Sorting nexin 2A (SNX2A), Arabidopsis thaliana

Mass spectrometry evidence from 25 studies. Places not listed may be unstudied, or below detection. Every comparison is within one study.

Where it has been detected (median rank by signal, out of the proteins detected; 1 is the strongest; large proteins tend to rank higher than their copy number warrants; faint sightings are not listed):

embryo  #240 of 1900 (1 study)
seed  #1500 of 7800 (1 study)
leaf epidermis  #1400 of 3700 (1 study)
cell suspension culture  #1900 of 4800 (1 study)
seedling  #2100 of 5400 (8 studies, middle half 1200 to 2200)
dry seed  #1600 of 2800 (1 study)
leaf  #2000 of 4300 (1 study)
mature pollen  #2000 of 3700 (1 study)
whole plant  #3000 of 7700 (2 studies, 2700 to 3400)
leaf epidermis (Arabidopsis thaliana with Fusarium graminearum)  #2200 of 3600 (1 study)
shoot  #2900 of 6000 (3 studies, 2000 to 3900)
root  #2900 of 5700 (4 studies, 2400 to 4600)

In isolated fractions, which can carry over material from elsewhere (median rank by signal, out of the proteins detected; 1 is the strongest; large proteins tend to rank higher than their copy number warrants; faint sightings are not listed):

cultured cells, clathrin-coated vesicles  #490 of 3400 (1 study)

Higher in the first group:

Cvi-0 vs Col-0, imbibed seeds, polysomal fraction [seeds of Arabidopsis thaliana accession Cvi-0 vs seeds of Arabidopsis thaliana accession Col-0]: 2.6-fold (n=3)
nitrogen starvation vs control with nitrogen, in atg5 knockout [Arabidopsis thaliana plants]: 2.1-fold (n=4)
nitrogen starvation vs control with nitrogen, in atg7 knockout [Arabidopsis thaliana plants]: 2.3-fold (n=4)
nitrogen starvation vs control with nitrogen, in atg8 nine-gene mutant [Arabidopsis thaliana plants]: 2.2-fold (n=4)

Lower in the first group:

gnat7 knockout vs wild type [rosette leaves of 7-week-old Arabidopsis thaliana Col-0 plants grown in short days]: 4.5-fold (n=4)

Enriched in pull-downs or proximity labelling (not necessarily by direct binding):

MKK1-TurboID pull-down vs TurboID alone [streptavidin-enriched biotinylated proteins from aerial parts of estradiol-induced transgenic Arabidopsis thaliana plants]: quantified only in MKK1-TurboID (n=3)